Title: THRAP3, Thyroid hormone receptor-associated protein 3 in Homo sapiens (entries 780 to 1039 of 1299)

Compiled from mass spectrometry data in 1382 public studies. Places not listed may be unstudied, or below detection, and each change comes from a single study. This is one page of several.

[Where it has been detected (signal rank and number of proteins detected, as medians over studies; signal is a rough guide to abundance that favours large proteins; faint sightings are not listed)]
  HCC1937 cells; rank 2600 of 4100 (1 study)
  myocardium; rank 3500 of 6000 (1 study)
  kidney cortex; rank 3600 of 6200 (1 study)
  germinal vesicle oocytes; rank 3500 of 6000 (1 study)
  high-grade glioma; rank 3100 of 4600 (1 study)
  SCC13 cells; rank 3000 of 4400 (1 study)
  MDA-MB-231-LM2 cells; rank 3600 of 5600 (1 study)
  white matter; rank 4200 of 6900 (1 study)
  IMR-90 cells; rank 4800 of 7500 (1 study)

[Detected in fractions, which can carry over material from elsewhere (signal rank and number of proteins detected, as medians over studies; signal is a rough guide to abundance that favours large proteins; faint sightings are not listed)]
  KU812 cells, RNA-binding proteome; rank 13 of 1400 (1 study)
  Huh7 cells, nucleus; rank 42 of 4200 (1 study)
  HAP1 cells, nucleus; rank 39 of 2400 (1 study)
  REH cells, nucleus; rank 41 of 1400 (1 study)
  U2OS cells, microtubule-enriched residue; rank 82 of 2800 (1 study)
  HEK293T cells, microsomes; rank 120 of 6400 (1 study)
  KBM-7 cells, chromatin; rank 98 of 3200 (1 study)
  stomach, ultrafiltrate below 10 kDa; rank 75 of 1700 (1 study)
  fibroblasts, nucleus (Homo sapiens with Murine respirovirus); rank 160 of 6600 (1 study)
  fibroblasts, nucleus; rank 180 of 6600 (1 study)
  U2OS cells, chromatin; rank 140 of 3600 (2 studies, 110 to 180)
  foreskin fibroblasts, nucleus; rank 180 of 4500 (1 study)
  Huh7 cells, cytoplasm; rank 220 of 5700 (1 study)
  HEK293 cells, polysome fractions 11-20; rank 140 of 2300 (1 study)
  stomach, ultrafiltrate fraction (<10 kDa); rank 60 of 410 (1 study)
  HEK293 cells, nucleus; rank 100 of 1200 (1 study)
  HEK293 cells, Sarkosyl-soluble fraction; rank 170 of 3300 (1 study)
  U2OS cells, nucleus; rank 160 of 2300 (2 studies, 120 to 190)
  HEK293 cells, chromatin; rank 220 of 4500 (1 study)
  SU-DHL-5 cells, chromatin; rank 210 of 3400 (1 study)
  coronary artery endothelial cells, nucleus; rank 130 of 1200 (1 study)
  K562 cells, NP-40-soluble fraction; rank 280 of 5400 (1 study)
  HEK293F cells, nucleus; rank 270 of 5100 (1 study)
  HL-60 cells, SMA-resistant membranes; rank 140 of 1400 (1 study)
  colorectal cancer cell lines, culture medium; rank 310 of 4100 (1 study)
  pancreatic cancer cell lines, culture medium; rank 320 of 4100 (1 study)
  HEK293 cells, nucleoplasm; rank 310 of 3700 (2 studies, 100 to 520)
  HEK293 cells, exported nanoparticle-condensate complexes; rank 260 of 2500 (1 study)
  MDA-MB-231 cells, nucleus; rank 350 of 4600 (1 study)
  HCT116 cells, nucleus; rank 290 of 3100 (4 studies, 120 to 680)
  kidney organoids, extracellular matrix; rank 310 of 3500 (1 study)
  RPE1 cells, chromatin; rank 360 of 4600 (1 study)
  Jurkat cells, nucleus; rank 250 of 1900 (1 study)
  HL-60 cells, nucleus; rank 210 of 1300 (1 study)
  kidney organoids, cellular fraction; rank 380 of 4100 (1 study)
  plasma cells, cell surface; rank 360 of 3500 (1 study)
  engineered vascular tissue, ECM-enriched extract (guanidine); rank 550 of 7800 (1 study)
  lung cancer cell lines, culture medium; rank 410 of 4100 (1 study)
  SH-SY5Y cells, cell surface; rank 300 of 2300 (1 study)
  HF-TERT fibroblasts, cell surface (Homo sapiens with human cytomegalovirus); rank 270 of 1700 (1 study)
  H1299 cells, nuclear inclusions; rank 380 of 3300 (1 study)
  HCT116 cells, cytoplasm; rank 380 of 3200 (1 study)
  HEK293 cells, polysome fractions 9-10; rank 360 of 2900 (1 study)
  Huh7 cells, polysomes (Homo sapiens with Dengue virus); rank 220 of 880 (1 study)
  PC-3 cells, membranes; rank 510 of 4600 (1 study)
  A549 cells, nucleus; rank 300 of 1500 (1 study)
  MEG-01 cells, secretome; rank 370 of 2300 (1 study)
  HEK293T cells, gel filtration complex fractions; rank 300 of 1500 (1 study)
  HCT116 cells, nucleoli; rank 240 of 970 (1 study)
  BLaER1 cells, chromatin; rank 550 of 4800 (1 study)
  naive pluripotent stem cells, chromatin; rank 600 of 5600 (1 study)
  L363 cells, cell surface; rank 440 of 3000 (1 study)
  cancer-associated fibroblasts, culture medium; rank 530 of 4100 (1 study)
  RPMI 8226 cells, cell surface; rank 450 of 2900 (2 studies, 330 to 560)
  BV-173 cells, cell surface; rank 440 of 2500 (1 study)
  fetal cortex cerebroids, cellular CHAPS-soluble fraction; rank 460 of 2700 (1 study)
  BEAS-2B cells, nucleus; rank 530 of 3600 (1 study)
  U2OS cells, SDS-insoluble fraction; rank 290 of 1000 (1 study)
  3D bone model, culture medium; rank 440 of 2300 (1 study)
  SUP-B15 cells, cell surface; rank 460 of 2300 (1 study)
  EBV B lymphoblastoid cells, cell surface; rank 500 of 2700 (1 study)
  fibroblasts, mitochondria; rank 470 of 2300 (1 study)
  fetal cortex cerebroids, soluble ECM fraction; rank 520 of 2800 (1 study)
  HBEC34-KT cells, culture medium; rank 720 of 5000 (1 study)
  SEM cells, cell surface; rank 530 of 2400 (1 study)
  engineered vascular tissue, soluble extract; rank 990 of 8100 (1 study)
  K562 cells, lysosomes; rank 670 of 3700 (1 study)
  MIA PaCa-2 cells, membranes; rank 530 of 2300 (1 study)
  REH cells, cell surface; rank 530 of 2300 (1 study)
  16HBE14o- cells, microvesicles; rank 700 of 3800 (1 study)
  rhabdomyosarcoma cells, membranes; rank 760 of 4500 (1 study)
  RS4;11 cells, cell surface; rank 580 of 2600 (1 study)
  HCT116 cells, membranes; rank 550 of 2400 (1 study)
  HEK293 cells, cytosol; rank 680 of 3500 (1 study)
  brain microvascular endothelial cells, extracellular vesicles; rank 620 of 2900 (1 study)
  MIA PaCa-2 cells, culture medium; rank 590 of 2600 (2 studies, 520 to 670)
  MDS-L cells, nucleus; rank 580 of 2400 (1 study)
  RPE1 cells, DNA-protein cross-links; rank 560 of 2200 (1 study)
  iPSC-derived motor neurons, synaptosomes; rank 700 of 3300 (1 study)
  ARH-77 cells, cell surface; rank 610 of 2500 (1 study)
  KM12L4a cells, culture medium; rank 700 of 2700 (1 study)
  cerebral cortex, microvessels; rank 1100 of 6100 (1 study)
  pancreatic ductal adenocarcinoma cells, secretome; rank 780 of 3100 (1 study)
  AMO-1 cells, cell surface; rank 770 of 3000 (2 studies, 680 to 860)
  TOM-1 cells, cell surface; rank 690 of 2300 (1 study)
  HCT116 cells, mitochondria; rank 760 of 2700 (1 study)
  MDA-MB-231 cells, membranes; rank 990 of 4300 (1 study)
  N/TERT keratinocytes, cell surface; rank 810 of 2800 (1 study)
  HEK293T cells, extracellular vesicles; rank 990 of 4200 (1 study)
  iPSC-derived astrocytes, culture medium; rank 880 of 3100 (1 study)
  HEK293 cells, mitochondria; rank 1400 of 7000 (2 studies, 1200 to 1700)
  liver, low-speed pellet; rank 1000 of 3600 (1 study)
  angular gyrus, sarkosyl-insoluble fraction; rank 1500 of 7500 (1 study)
  bronchial epithelial cells, mucus; rank 1200 of 4000 (1 study)
  glioblastoma cells, mitochondria-associated membranes; rank 1600 of 7500 (1 study)
  Jurkat cells, extracellular vesicles; rank 1400 of 4600 (1 study)
  fibroblasts, cytosol; rank 1600 of 6100 (1 study)
  iPSC-derived cardiac fibroblast matrix, decellularized extracellular matrix; rank 1600 of 5700 (1 study)
  LS1034 cells, culture medium; rank 1700 of 5700 (1 study)
  fibroblasts, organelles; rank 1900 of 6700 (1 study)
  A549 cells, early endosomes (Homo sapiens with Influenza A virus); rank 2100 of 7400 (1 study)

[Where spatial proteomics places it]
  nucleus; U2OS cells, NCI-H1568 cells, NCI-H2009 cells, NCI-H727 cells, HEK293 cells, THP-1 cells, iNeurons, HCT116 cells
  high-density nucleosol, including ribosome; HCC827 cells, MCF7 cells, U251 cells

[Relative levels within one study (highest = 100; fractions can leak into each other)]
  HCC2157 cells 100, HCC1599 cells 54, BT-549 cells 44, HCC1937 cells 44, down to MDA-MB-231 cells 26
  SET-2 cells 100, Kasumi-1 cells 82, HEL92.1.7 cells 76, UT-7 cells 76, down to HL-60 cells 43
  embryonic stem cells 100, 2102Ep cells 79, foreskin fibroblasts 13
  induced pluripotent stem cells 100, iPSC-derived endothelial cells 37, HUVEC 33
  fractions of trophectoderm stem cells: whole 100
  PANC-1 cells 100, AsPC-1 cells 59, HPAC cells 54, SW1990 cells 53, down to Panc 10.05 cells 33
  fractions of blood plasma: depleted of abundant proteins 100
  GIN8 cells 100, GIN31 cells 78, GIN28 cells 78, astrocytes 47
  fractions of neural stem cells: nucleus 100, whole 35, cytosol 11
  fractions of HEK293T cells: microsomes 100, whole 43, REEP5-positive ER membrane vesicles 42
  fractions of HEK293T cells: microsomes 100, whole 29, SEC61b-positive ER membrane vesicles 24

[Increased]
  human A673 Ewing sarcoma cells; 3D culture vs 2D adherent culture, control shGFP cells: 1.5x (n=3)
  human A673 Ewing sarcoma cells with doxycycline-inducible EWSR1-FLI1 shRNA; doxycycline-induced EWSR1-FLI1 knockdown vs untreated: 1.9x (n=3)
  primary human brain astrocytes cultured from healthy cortical tissue; SARS-CoV-2 infection vs mock: 1.3x (n=3)
  primary human brain astrocytes cultured from healthy cortical tissue; HIV-1 and SARS-CoV-2 co-infection vs mock: 1.5x (n=3)
  surgically resected breast tissue from patients with triple-negative breast cancer; triple-negative breast tumor vs matched adjacent non-tumor tissue: 2.1x (n=9)
  human cerebral organoids derived from stem cells; day 25 vs day 0 of differentiation: 1.5x (n=4)
  colon tissue from colorectal cancer patients; colorectal cancer tumor vs adjacent normal tissue: 2.2x (n=45)
  human cultured cells; cysteine vs untreated: 1.8x (n=3)
  human HMC3 microglial cells; narciclasine (24 h) vs DMSO: 1.6x (n=3)
  human HMC3 microglial cells; Torin2 (24 h) vs DMSO: 1.5x (n=3)
  human HT-29 colorectal adenocarcinoma cells; 50 µM mitragynine (24 h) vs DMSO vehicle: 2.2x (n=5)
  polysomes isolated from human Huh7 cells; poliovirus (3 h) vs mock: 3.8x (n=3)
  polysomes isolated from human Huh7 cells; poliovirus (4 h) vs mock: 3.7x (n=3)
  human imBMEP-A immortalized bone marrow erythroid progenitor cells; day 7 vs day 0 of differentiation: 2x (n=8)
  human induced pluripotent stem cells 201B7 vs human dermal fibroblasts HDF1388 in culture; iPSC 201B7 vs parental dermal fibroblasts: 2x (n=3)
  small extracellular vesicles from the supernatant of human iPSC-derived astrocytes; JC polyomavirus infection (day 21) vs mock infection: 2.8x (n=4)
  human NGN3-inducible iPSC-derived neurons (NGN3m line) differentiated in culture; day 5 vs day 0 of doxycycline-induced NGN3 differentiation: 1.7x (n=3)
  human Ff-I01 iPSCs differentiated into hepatocyte-like cells in 2D culture; day 17 of differentiation vs day 0 iPSCs: 1.4x (n=2)
  formalin-fixed paraffin-embedded liver tissue from patients with hepatocellular carcinoma; lymphocyte-rich hepatocellular carcinoma vs adjacent normal tissue: 2.6x (n=13)
  human LNCaP cells; compound T (48 h) vs DMSO: 1.7x (n=3)
  human MCF-7 breast cancer cells FACS-sorted from 3D spheroids; co-culture with neural progenitor cells vs spheroids alone: 1.6x (n=4)
  human MHH-ES-1 Ewing sarcoma cells with doxycycline-inducible EWSR1-FLI1 shRNA; doxycycline-induced EWSR1-FLI1 knockdown vs untreated: 2.6x (n=3)
  mitochondria isolated from COX4I1-knockout human MOLM-13 leukemia cells; wild-type COX4I1 cDNA vs empty vector: 1.4x (n=3)
  extracellular vesicles secreted by human MOLM-14 acute myeloid leukemia cells; 100 nM crenolanib vs DMSO control: 1.6x (n=3)
  extracellular vesicles secreted by human MOLM-14 acute myeloid leukemia cells; 10 nM crenolanib plus 50 nM HPI-1 vs DMSO control: 1.4x (n=3)
  human PC-3 prostate cancer cells; β-boswellic acid (50 µM, 48 h) vs untreated: 1.5x (n=3)
  human RD-ES Ewing sarcoma cells with doxycycline-inducible EWSR1-FLI1 shRNA; doxycycline-induced EWSR1-FLI1 knockdown vs untreated: 1.6x (n=3)
  patient-derived SU-DIPGXIII diffuse midline glioma cells; FB23-2 (8 µM, 24 h) vs DMSO: 1.7x (n=3)
  human SW620 colorectal cancer cells; oxaliplatin vs untreated, both with scramble siRNA: 2x (n=3)
  human SW620 colorectal cancer cells; oxaliplatin vs untreated, both with OGT knockdown: 2.1x (n=3)
  human TC-32 Ewing sarcoma cells with doxycycline-inducible EWSR1-FLI1 shRNA; doxycycline-induced EWSR1-FLI1 knockdown vs untreated: 1.5x (n=3)
  formalin-fixed paraffin-embedded testis biopsies from men with azoospermia; Sertoli cell only syndrome vs obstructive azoospermia with normal spermatogenesis: 1.9x (n=9)
  human THP-1 cells; Semliki Forest virus infection vs mock: 1.5x (n=4)

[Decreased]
  human A549 lung carcinoma cells (lysate); actinomycin D + nutlin-3a vs untreated: 3.1x (n=3)
  human ASC/TERT1 adipose-derived mesenchymal stem cells carrying an empty vector; osteogenic induction for 14 days vs growth medium (day 0), mock control cells: 1.7x (n=3)
  primary B cells isolated from human peripheral blood and cultured; EBV infection (14 days) vs uninfected: 1.4x (n=3)
  primary B cells isolated from human peripheral blood and cultured; EBV infection (28 days) vs uninfected: 1.4x (n=3)
  human cerebral organoids derived from stem cells; day 120 vs day 0 of differentiation: 1.4x (n=4)
  primary chronic lymphocytic leukemia B cells from peripheral blood of patients, cultured ex vivo; 96 h after BCR stimulation vs before stimulation: 1.5x (n=6)
  10-week cortical organoids differentiated from human induced pluripotent stem cells vs human induced pluripotent stem cells (UCLiOO017-A-1 line); cortical organoids (IDMA medium) vs undifferentiated iPSCs: 1.7x (n=3)
  10-week cortical organoids differentiated from human induced pluripotent stem cells vs human induced pluripotent stem cells (UCLiOO017-A-1 line); cortical organoids (BrainPhys medium) vs undifferentiated iPSCs: 2.8x (n=3)
  human neocortex-derived neuroepithelial stem cell cultures; 90 days of differentiation vs undifferentiated stem cells: 1.5x (n=3)
  acid-extracted nuclear proteins from human H9 embryonic stem cells; naive (passage 12 of conversion) vs primed hESCs: 2.2x (n=4)
  acid-extracted nuclear proteins from human H9 embryonic stem cells; passage 9 of conversion vs primed hESCs: 2.4x (n=4)
  urea-soluble insoluble fraction of human HEK293 cells transfected with huntingtin exon 1 constructs; Httex1 72Q vs Httex1 16Q: 2x (n=3)
  human HEK293T cells; MG132 vs DMSO in cysteine-free medium: 1.7x (n=4)
  human induced pluripotent stem cells undergoing hepatogenic differentiation; day 12 of hepatogenic differentiation vs day 0 undifferentiated: 1.5x (n=4)
  human induced pluripotent stem cells undergoing hepatogenic differentiation; day 12 of HC3X differentiation vs day 0 undifferentiated: 1.9x (n=4)
  human induced pluripotent stem cells undergoing hepatogenic differentiation; day 20 of HC3X differentiation vs day 0 undifferentiated: 1.7x (n=4)
  human embryonic stem cell-derived skeletal muscle myotubes (GENEA016 line) differentiated in culture; testosterone, follistatin and myokine cocktail combined vs untreated: 1.8x (n=3)
  human hTERT RPE-1 retinal pigment epithelial cells; ionizing radiation-induced senescence vs proliferating cells: 1.6x (n=4)
  secretome (conditioned medium) of human Huh-7 cells; 5 uM alpha-amanitin (24 h) vs DMSO control: 1.3x (n=2)
  human Huh7.5 hepatoma cells transduced with lentivirus; Zika virus infection vs mock, in empty-vector control cells: 4.3x (n=4)
  human hiPSC-derived Ngn2-induced neurons vs human hiPSCs; Ngn2-induced neurons (18 days) vs hiPSCs: 1.6x (n=2)
  H9 human embryonic stem cells differentiating into induced neurons by NGN2 induction; day 1 vs day 0 of neuronal differentiation: 1.7x (n=2)
  H9 human embryonic stem cells differentiating into induced neurons by NGN2 induction; day 2 vs day 0 of neuronal differentiation: 1.5x (n=2)
  H9 human embryonic stem cells differentiating into induced neurons by NGN2 induction; day 4 vs day 0 of neuronal differentiation: 1.4x (n=2)
  H9 human embryonic stem cells differentiating into induced neurons by NGN2 induction; day 6 vs day 0 of neuronal differentiation: 1.6x (n=2); this study has 3 more such comparisons
  human iPSC-derived NGN2-induced glial-free excitatory neurons (igNeurons) differentiated from iPSCs; 9 days of differentiation vs undifferentiated iPSCs: 2.2x (n=3)
  human iPSC-derived NGN2-induced glial-free excitatory neurons (igNeurons) differentiated from iPSCs; day 40 neurons vs undifferentiated iPSCs: 6x (n=3)
  human iPSC-derived cells carrying doxycycline-inducible NGN2, cultured feeder-free; day 7 of neuronal induction vs undifferentiated iPSCs: 1.6x (n=3)
  human iPSC-derived cells carrying doxycycline-inducible NGN2, cultured feeder-free; day 14 of neuronal induction vs undifferentiated iPSCs: 1.9x (n=3)
  human iPSC-derived cardiomyocytes; day 60 vs day 5 of maturation, wild type: 2.4x (n=3)
  human iPSC-derived cardiomyocytes; day 60 vs day 5 of maturation, cTnC D65A mutant: 7.9x (n=3)
  human iPSC-derived endothelial cells vs human induced pluripotent stem cells; iPSC-derived endothelial cells (day 21) vs undifferentiated iPSCs: 2.6x (n=3)
  human KOLF2.1J iPSCs differentiated into neurons in culture; day 21 of neuronal differentiation vs undifferentiated iPSCs: 1.6x (n=5)
  human KOLF2.1J iPSCs differentiated into neurons in culture; day 28 of neuronal differentiation vs undifferentiated iPSCs: 1.8x (n=5)
  NP-40-soluble proteins of human K562 cells; heat shock (3 h recovery) vs mock shock: 1.4x (n=3)
  lysosomes isolated by Lyso-IP from human K562 CRISPRi cells (total lysosomal extract); MYLIP knockdown vs non-targeting control: 1.6x (n=3)
  lysosomes isolated by Lyso-IP from human K562 CRISPRi cells (total lysosomal extract); ATP6V1E1 knockdown vs non-targeting control: 2.3x (n=3)
  fresh-frozen tumour tissue from patients with liver or bile duct cancers; hepatocellular carcinoma vs intrahepatic cholangiocarcinoma on normal liver: 2.6x (n=6)
  human MDA-MB-231 breast cancer cells; palbociclib (7 days) vs DMSO, in serum-containing medium: 1.6x (n=2)
  human MDA-MB-231 breast cancer cells; palbociclib (7 days) vs DMSO, serum-free medium for the last 24 h: 1.5x (n=3)
  WHO grade I meningioma tumour tissue from patients; formalin-fixed paraffin-embedded vs fresh frozen preservation: 2.2x (n=8)
  human iPSC-derived patterned motor neurons; differentiation time point 10 vs time point 1: 1.9x (n=2)
  human NCI-H510 small cell lung cancer cells with doxycycline-inducible ONECUT2; ONECUT2 induction with doxycycline vs uninduced: 1.5x (n=4)
  neutrophil extracellular traps released by human blood neutrophils; PAR2 agonist AC 264613 (100 µM, 3 h) vs untreated: 8.2x (n=3)
  human PC3 prostate cancer cells vs human RWPE-1 benign prostate epithelial cells; PC3 prostate cancer cells vs benign RWPE-1 cells, both in MEM: 1.6x (n=3)
  primary proximal tubular epithelial cells cultured from human kidney; hypoxia (1% O2, 24 h) vs normoxia (20% O2, 24 h): 1.4x (n=3)
  human ReNcell neural stem cells differentiated into neurons; day 18 vs day 0 of neuronal induction, 2D culture: 1.6x (n=2)
  human RPE1 cells arrested in G1 with palbociclib; palbociclib 6 days vs 2 days: 1.3x (n=3)
  human RPE1 cells arrested in G1 with palbociclib; palbociclib alone (enlarged) vs palbociclib plus Torin1 for 6 days: 1.4x (n=3)
  human SKOV3 ovarian cancer cells; PIK3R2 siRNA vs nonspecific siRNA: 1.6x (n=3)
  sonicate fluid from arthroplasty components removed at revision surgery from people; periprosthetic joint infection vs non-infectious arthroplasty failure: 1.7x (n=24)
  human WI-38 fibroblast cells; aging vs control: 1.8x

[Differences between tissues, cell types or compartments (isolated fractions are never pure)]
  Homo sapiens; embryonal carcinoma cells vs foreskin fibroblasts: 6.8x higher (n=3)
  Homo sapiens culture medium; CAF secretome vs colorectal cancer cell secretome: 1.5x lower (n=9)
  Homo sapiens CD4+ T cells; nucleus vs cytosol, resting cells: 6.9x higher (n=3)
  cortical brain tissue of healthy adult humans; isolated cerebral vessels vs bulk cortical tissue: 4.2x higher (n=4)
  Homo sapiens cultured cells; nucleus vs cytoplasm in mock-infected cells: 100x higher (n=4)
  Homo sapiens; embryonic stem cells vs foreskin fibroblasts: 8.2x higher (n=3)
  Homo sapiens; fibroblasts vs iPSCs: 1.3x lower (n=3)
  Homo sapiens; foreskin fibroblasts vs H9 embryonic stem cells: 1.6x lower (n=3)
  Homo sapiens; foreskin fibroblasts vs HS980 embryonic stem cells: 1.4x lower (n=3)
  Homo sapiens foreskin fibroblasts; nuclear vs cytoplasmic fraction, mock-infected: 43x higher (n=3)
  Homo sapiens HEK293F cells; nuclear fraction vs cytoplasmic fraction: 95x higher (n=4)
  human HEK293T cells expressing cleavable epitope-tagged REEP5; microsomes vs cell lysate: 2.3x higher (n=3)
  human HEK293T cells expressing cleavable epitope-tagged SEC61b; microsomes vs cell lysate: 3.3x higher (n=3)
  Homo sapiens; HUVECs vs iPSCs: 2.9x lower (n=3)
  Homo sapiens iPSC-derived cortical neurons; neurites vs somata, wild-type ZNF804A: 2.5x lower (n=5)
  extracellular vesicles from conditioned medium of human Jurkat cells; 30,000 g pellet vs 10,000 g pellet: 1.6x lower (n=3)
  Homo sapiens; liver sinusoidal endothelial cells vs hepatocytes: 2x higher (n=3)
  human neural stem cells; nucleus vs whole cell input: 2.8x higher (n=4)
  human neural stem cells; nucleus vs cytosol: 8.9x higher (n=4)
  Homo sapiens; stroma vs tumor epithelium: 1.7x lower (n=15)
  human SW480 colorectal cancer cells; small extracellular vesicles vs cell lysate: quantified only in SW480 lysate (n=3)
  human SW480 colorectal cancer cells; small membrane-bound remnants vs cell lysate: quantified only in SW480 lysate (n=3)

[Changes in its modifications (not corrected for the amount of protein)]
  K252 acetylation (Q9Y2W1): human JJN3 multiple myeloma cells; KANSL2 knockout vs wild type: 1.7x higher (n=4)
  K346 acetylation (Q9Y2W1): human HAP1 cells; HDAC3 knockout with catalytically inactive HDAC3 vs wild type: 1.4x higher (n=3)
  K375 acetylation (Q9Y2W1): human HAP1 cells; HDAC3 knockout with catalytically inactive HDAC3 vs wild type: 1.5x higher (n=3)
  K401 acetylation (Q9Y2W1): human HAP1 cells; HDAC3 knockout with catalytically inactive HDAC3 vs wild type: 1.5x higher (n=3)
  K519 acetylation (Q9Y2W1): human HAP1 cells; MS-275 (3 µM, 6 h) vs untreated: 1.4x higher (n=3)
  K519 acetylation (Q9Y2W1): human HAP1 cells; MS-275 (3 µM, 24 h) vs untreated: 1.5x higher (n=3)
  K519 acetylation (Q9Y2W1): human HAP1 cells; HDAC3 knockout with catalytically inactive HDAC3 vs wild type: 1.5x higher (n=3)
  K558 acetylation (Q9Y2W1): human JJN3 multiple myeloma cells; KANSL2 knockout vs wild type: 1.6x higher (n=4)
  K705 acetylation (Q9Y2W1): human HAP1 cells; HDAC3 knockout with catalytically inactive HDAC3 vs wild type: 1.5x higher (n=3)
  K711 acetylation (Q9Y2W1): human HAP1 cells; HDAC3 knockout with catalytically inactive HDAC3 vs wild type: 1.3x higher (n=3)
  K756 acetylation (Q9Y2W1): human HAP1 cells; MS-275 (3 µM, 24 h) vs untreated: 1.4x lower (n=3)
  K811 acetylation (Q9Y2W1): human HAP1 cells; HDAC3 knockout with catalytically inactive HDAC3 vs wild type: 1.7x higher (n=3)
  S119 phosphorylation (Q9Y2W1): human MIA PaCa-2 pancreatic cancer cells; MRTX1257 (24 h) vs DMSO: 1.3x higher (n=4)
  S150 phosphorylation (Q9Y2W1): human pluripotent stem cells differentiating into cerebral organoids; 1 day vs 0 min of differentiation: 2.3x lower (n=4)
  S150 phosphorylation (Q9Y2W1): human pluripotent stem cells differentiating into cerebral organoids; 4 days vs 0 min of differentiation: 4x lower (n=4)
  S150 phosphorylation (Q9Y2W1): human pluripotent stem cells differentiating into cerebral organoids; 8 days vs 0 min of differentiation: 3.9x lower (n=4)
  S207 phosphorylation (Q9Y2W1): human MIA PaCa-2 pancreatic cancer cells; MRTX1257 (24 h) vs DMSO: 1.5x higher (n=4)
  S207 phosphorylation (Q9Y2W1): human PANC-1 pancreatic carcinoma cells; vvDD-IL2 vaccinia virus infection vs mock: 2x higher (n=4)
  S211 phosphorylation (Q9Y2W1): human 59M ovarian cancer cells; CT45 siRNA vs control siRNA, carboplatin: 5.1x lower (n=4)
  S211 phosphorylation (Q9Y2W1): human MIA PaCa-2 pancreatic cancer cells; MRTX1257 (24 h) vs DMSO: 3.3x higher (n=4)
  S211 phosphorylation (Q9Y2W1): human PANC-1 pancreatic carcinoma cells; vvDD-IL2 vaccinia virus infection vs mock: 2.1x higher (n=4)
  S211 phosphorylation (Q9Y2W1): human pluripotent stem cells differentiating into cerebral organoids; 1 day vs 0 min of differentiation: 1.4x lower (n=4)
  S211 phosphorylation (Q9Y2W1): human pluripotent stem cells differentiating into cerebral organoids; 8 days vs 0 min of differentiation: 1.9x lower (n=4)
  S220 phosphorylation (Q9Y2W1): human cardiac myocytes (HCM) in culture; 10% serum (10 min) vs untreated: 1.7x higher (n=4)
  S220 phosphorylation (Q9Y2W1): human ML-1 cells; 10% serum (10 min) vs untreated: 3.3x higher (n=4)
  S220 phosphorylation (Q9Y2W1): human PANC-1 pancreatic carcinoma cells; vvDD-IL2 vaccinia virus infection vs mock: 1.7x higher (n=4)
  S232 phosphorylation (Q9Y2W1): human BL-2 Burkitt lymphoma cells; 30 min anti-IgM stimulation vs unstimulated, both with DMSO solvent: 1.6x lower (n=2)
  S232 phosphorylation (Q9Y2W1): human SW-480 colorectal adenocarcinoma cells; LB-100 (4 µM, 12 h) vs untreated: 3.2x higher (n=4)
  S237 phosphorylation (Q9Y2W1): human retinal pigment epithelial cells; okadaic acid vs untreated: 2.5x higher (n=3)
  S240 phosphorylation (Q9Y2W1): human retinal pigment epithelial cells; USP7 inhibitor (2 h) vs untreated: 1.6x higher (n=3)